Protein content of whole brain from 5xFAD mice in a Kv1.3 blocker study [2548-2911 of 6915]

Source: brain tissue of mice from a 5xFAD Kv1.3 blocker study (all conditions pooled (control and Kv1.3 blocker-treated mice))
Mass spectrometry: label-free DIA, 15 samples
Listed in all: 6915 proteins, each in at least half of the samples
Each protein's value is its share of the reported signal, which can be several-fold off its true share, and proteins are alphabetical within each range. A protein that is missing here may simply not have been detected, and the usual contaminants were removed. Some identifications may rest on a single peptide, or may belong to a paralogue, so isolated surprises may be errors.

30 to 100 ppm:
Abhd16a [Q9Z1Q2]
Aip [O08915]
Akt3 [Q9WUA6]
Alad [P10518]
Ankh [Q9JHZ2]
Anpep [P97449]
Arfgap2 [Q99K28]
Arfgef2 [A2A5R2]
Arhgap25 [Q8BYW1]
Arhgef9 [Q3UTH8]
Arl15 [Q8BGR6]
Arpc1b [Q9WV32]
Arpp19 [P56212]
Art1 [Q60935]
Bag1 [Q60739]
Bcl2l13 [P59017]
Bola2 [Q8BGS2]
Btf3 [Q64152]
C1ql3 [Q9ESN4]
Cacna1b [O55017]
Cacna2d2 [Q6PHS9]
Capn5 [O08688]
Ccar2 [Q8VDP4]
Ccdc25 [Q78PG9]
Ccdc47 [Q9D024]
Cda [P56389]
Cdc42bpa [Q3UU96]
Cds1 [P98191]
Chchd2 [Q9D1L0]
Col1a1 [P11087]
Comt [O88587]
Cope [O89079]
Csnk1a1 [Q8BK63]
Cul4a [Q3TCH7]
Dcps [Q9DAR7]
Dctn5 [Q9QZB9]
Dffa [O54786]
Dhx30 [Q99PU8]
Dmac1 [Q9CQ00]
Dnaja4 [Q9JMC3]
Dnajb1 [Q9QYJ3]
Dnajb12 [Q9QYI4]
Dock2 [Q8C3J5]
Dock4 [P59764]
Dock7 [Q8R1A4]
Eftud2 [O08810]
Eif2a [Q8BJW6]
Eif3a [P23116]
Elmo1 [Q8BPU7]
Entpd2 [O55026]
Epha4 [Q03137]
Erc1 [Q99MI1]
Exoc5 [Q3TPX4]
Faim2 [Q8K097]
Fam120c [Q8C3F2]
Fam169a [Q5XG69]
Fam241b [Q9D882]
Fbl [P35550]
Fbxo22 [Q78JE5]
Gas2l1 [Q8JZP9]
Gfra2 [O08842]
Gng4 [P50153]
Gng5 [Q80SZ7]
Golga2 [Q921M4]
Grb10 [Q60760]
Gyg1 [Q9R062]
Hdac11 [Q91WA3]
Hdgfl2 [Q3UMU9]
Iho1 [Q6PDM4]
Il18 [P70380]
Ilf3 [Q9Z1X4]
Inpp5a [Q7TNC9]
Isg15 [Q64339]
Kif3a [P28741]
Kpna4 [O35343]
Lamp5 [Q9D387]
Lamtor1 [Q9CQ22]
Letmd1 [Q924L1]
Lgi3 [Q8K406]
Lig1 [P37913]
Lpgat1 [Q91YX5]
Lrrfip2 [Q91WK0]
Map3k5 [O35099]
Map7d2 [A2AG50]
Marcksl1 [P28667]
Mdp1 [Q9D967]
Memo1 [Q91VH6]
Mrps15 [Q9DC71]
Msra [Q9D6Y7]
Nectin1 [Q9JKF6]
Nedd4 [P46935]
Nenf [Q9CQ45]
Nit2 [Q9JHW2]
Nmt2 [O70311]
Nudcd3 [Q8R1N4]
Nup98 [Q6PFD9]
Oscp1 [Q8BHW2]
Pcyox1l [Q8C7K6]
Pdcd10 [Q8VE70]
Pdlim5 [Q8CI51]
Pgam2 [O70250]
Pi4k2a [Q2TBE6]
Pitpnb [P53811]
Plaa [P27612]
Plin3 [Q9DBG5]
Pnpla8 [Q8K1N1]
Ppef2 [O35385]
Ppip5k1 [A2ARP1]
Ppp1r12a [Q9DBR7]
Ppp6r1 [Q7TSI3]
Ppp6r3 [Q922D4]
Prkaa2 [Q8BRK8]
Prmt5 [Q8CIG8]
Prmt8 [Q6PAK3]
Prpf8 [Q99PV0]
Ptgdr2 [Q9Z2J6]
Ptk2 [P34152]
Qki [Q9QYS9]
Rad23a [P54726]
Rasa2 [P58069]
Rbm3 [O89086]
Rcan1 [Q9JHG6]
Reep1 [Q8BGH4]
Rilpl1 [Q9JJC6]
Rmdn3 [Q3UJU9]
Rnf14 [Q9JI90]
Rragb [Q6NTA4]
Rundc3b [Q6PDC0]
S100a16 [Q9D708]
Sae1 [Q9R1T2]
Scarb2 [O35114]
Sdc3 [Q64519]
Sdf4 [Q61112]
Sik3 [Q6P4S6]
Slc20a1 [Q61609]
Slc25a27 [Q9D6D0]
Slc25a31 [Q3V132]
Slc2a13 [Q3UHK1]
Smyd2 [Q8R5A0]
Snx15 [Q91WE1]
Son [Q9QX47]
Spdef [Q9WTP3]
Srpk2 [O54781]
Ssr4 [Q62186]
Stim1 [P70302]
Stt3a [P46978]
Sult4a1 [P63046]
Tanc2 [A2A690]
Tbc1d9b [Q5SVR0]
Thtpa [Q8JZL3]
Thumpd1 [Q99J36]
Timm29 [Q8BGX2]
Tmed2 [Q9R0Q3]
Tmem160 [Q9D938]
Tmem63c [Q8CBX0]
Trappc10 [Q3TLI0]
Trappc5 [Q9CQA1]
Trim32 [Q8CH72]
Ttbk1 [Q6PCN3]
Ube3a [O08759]
Vps41 [Q5KU39]
Vps8 [Q0P5W1]
Vwa5a [Q99KC8]
Wasl [Q91YD9]
Znf207 [Q9JMD0]

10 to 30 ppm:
Acbd6 [Q9D061]
Ado [Q6PDY2]
Agpat1 [O35083]
Ajm1 [A2AJA9]
Akap7
Ankmy2 [Q3TPE9]
Anp32b [Q9EST5]
Arfgef3 [Q3UGY8]
Arhgap35 [Q91YM2]
Arhgap5 [P97393]
Arhgdib [Q61599]
Arhgef18 [Q6P9R4]
Asph [Q8BSY0]
Astn1 [Q61137]
Atat1 [Q8K341]
Atpaf1 [Q811I0]
Bag2 [Q91YN9]
Bag3 [Q9JLV1]
Banf1 [O54962]
Bcap29 [Q61334]
Bmerb1 [Q8R1Y2]
Bmp3 [Q8BHE5]
Bod1l [E9Q6J5]
Bola1 [Q9D8S9]
Bri3bp [Q8BXV2]
Brix1 [Q9DCA5]
Btbd8 [D3YUB6]
C1qtnf4 [Q8R066]
Camsap3 [Q80VC9]
Cbx5 [Q61686]
Cck [P09240]
Cdk17 [Q8K0D0]
Chga [P26339]
Chl1 [P70232]
Chrm1 [P12657]
Cmtm8 [Q9CZR4]
Cnih2 [O35089]
Cnpy3 [Q9DAU1]
Coasy [Q9DBL7]
Cops7b [Q8BV13]
Cpm [Q80V42]
Cpne3 [Q8BT60]
Crip1 [P63254]
Csnk1d [Q9DC28]
Ctnnbl1 [Q9CWL8]
Ctsl [P06797]
Cystm1 [Q8K353]
Dctn6 [Q9WUB4]
Ddc [O88533]
Dkk3 [Q9QUN9]
Dnajb4 [Q9D832]
Dnajc16 [Q80TN4]
Dock3 [Q8CIQ7]
Dynlt3 [P56387]
Edil3 [O35474]
Eefsec [Q9JHW4]
Eif3h [Q91WK2]
Eif3m [Q99JX4]
Eif4e3 [Q9DBB5]
Eif6 [O55135]
Elapor2 [Q3UZV7]
Emc10 [Q3TAS6]
Emc2 [Q9CRD2]
Emc8 [O70378]
Enpp5 [Q9EQG7]
F12 [Q80YC5]
F8a1 [Q00558]
Faah [O08914]
FAM120A [Q6A0A9]
Fam81a [Q3UXZ6]
Fbh1 [Q8K2I9]
Fermt2 [Q8CIB5]
Fermt3 [Q8K1B8]
Fkbp15 [Q6P9Q6]
Fyn [P39688]
Gabra2 [P26048]
Gfer [P56213]
Gfus [P23591]
Gm2a [Q60648]
Gpc4 [P51655]
Gpr162 [Q3UN16]
Hacd2 [Q9D3B1]
Hapln3 [Q80WM5]
Hcn1 [O88704]
Hdac2 [P70288]
Htra1 [Q9R118]
Huwe1 [Q7TMY8]
Igsf21 [Q7TNR6]
Ildr2 [B5TVM2]
Impdh1 [P50096]
Impdh2 [P24547]
Itfg1 [Q99KW9]
Kcnab1 [P63143]
Kcnq2 [Q9Z351]
Kncn [Q307W7]
Lrrc4b [P0C192]
Lsm4 [Q9QXA5]
Lysmd2 [Q9D7V2]
Lztfl1 [Q9JHQ5]
Mcam [Q8R2Y2]
Mdk [P12025]
Mkrn2 [Q9ERV1]
Mpdu1 [Q9R0Q9]
Mpp1 [P70290]
Mrpl41 [Q9CQN7]
Mtap [Q9CQ65]
Mtmr9 [Q9Z2D0]
Mvd [Q99JF5]
Myorg [Q69ZQ1]
Naa50 [Q6PGB6]
Ncapd3 [Q6ZQK0]
Ndfip1 [Q8R0W6]
Nherf2 [Q9JHL1]
Nudcd1 [Q6PIP5]
Nudt10/Nudt11 [P0C027]
Opalin [Q7M750]
Pafah1b3 [Q61205]
Paip1 [Q8VE62]
Pam [P97467]
Pcbd1 [P61458]
Pfn3 [Q9DAD6]
Pgbd5 [D3YZI9]
Phaf1 [Q922R1]
Pithd1 [Q8BWR2]
Pitpnc1 [Q8K4R4]
Plrg1 [Q922V4]
Pmm2 [Q9Z2M7]
Pmpcb [Q9CXT8]
Ppat [Q8CIH9]
Prdx4 [O08807]
Prickle2 [Q80Y24]
Prkcd [P28867]
Prpsap1 [Q9D0M1]
Prrt3 [Q6PE13]
Prune2 [Q52KR3]
Psmf1 [Q8BHL8]
Ptges2 [Q8BWM0]
Ptp4a2 [O70274]
Ptpn5 [P54830]
Ptprf [A2A8L5]
Puf60 [Q3UEB3]
Pum1 [Q80U78]
Rab9b [Q8BHH2]
Rabac1 [Q9Z0S9]
Ralb [Q9JIW9]
Raly [Q64012]
Ralyl [Q8BTF8]
Rbm8a [Q9CWZ3]
Rcc2 [Q8BK67]
Rdh14 [Q9ERI6]
Rpl37a [P61514]
Rps29 [P62274]
S1pr1 [O08530]
Scamp4 [Q9JKV5]
Scrg1 [O88745]
Sdcbp [O08992]
Selenow [P63300]
Sh3kbp1 [Q8R550]
Shc3 [Q61120]
Slc14a1 [Q8VHL0]
Slc25a25 [A2ASZ8]
Slc39a4 [Q78IQ7]
Slc39a6 [Q8C145]
Slc46a2 [Q8CA03]
Slc9a1 [Q61165]
Slmap [Q3URD3]
Smim8 [Q9CQQ0]
Snrpe [P62305]
Snx18 [Q91ZR2]
Snx4 [Q91YJ2]
Sppl2b [Q3TD49]
Sqstm1 [Q64337]
Strip1 [Q8C079]
Stx6 [Q9JKK1]
Stxbp3 [Q60770]
Supt16h [Q920B9]
Tbc1d5 [Q80XQ2]
Tfrc [Q62351]
Timm10b [Q9WV96]
Timm8a1 [Q9WVA2]
Tm9sf3 [Q9ET30]
Tmem121b [Q99MX7]
Tmem263 [Q9DAM7]
Tmem43 [Q9DBS1]
Tnfrsf11b [O08712]
Tomm22 [Q9CPQ3]
Tomm40l [Q9CZR3]
Tpmt [O55060]
Trappc2 [Q9CQP2]
Trappc4 [Q9ES56]
Trhde [Q8K093]
Ttc1 [Q91Z38]
Ttyh3 [Q6P5F7]
Txndc5 [Q91W90]
Ubap2l [Q80X50]
Ublcp1 [Q8BGR9]
Ufl1 [Q8CCJ3]
Vti1b [O88384]
Wwox [Q91WL8]